Chaetomium thermophilum CTHT_0065010 (Sec39 domain-containing protein) [G0SG47]

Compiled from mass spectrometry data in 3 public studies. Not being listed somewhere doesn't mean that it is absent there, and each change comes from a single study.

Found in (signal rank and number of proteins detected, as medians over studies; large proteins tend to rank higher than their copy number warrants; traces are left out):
cultured cells | no. 400 of 5000 (1 study)
mycelium | no. 860 of 3700 (1 study)

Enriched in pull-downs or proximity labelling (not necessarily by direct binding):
SND3-TwinStrep/CCDC47-FLAG pull-down vs wild-type control pull-down, both in the ribosome-pellet fraction, in ribosome-pellet fraction of anti-FLAG pull-downs from Chaetomium thermophilum membranes: quantified only in SND3/CCDC47 pellet (n=4)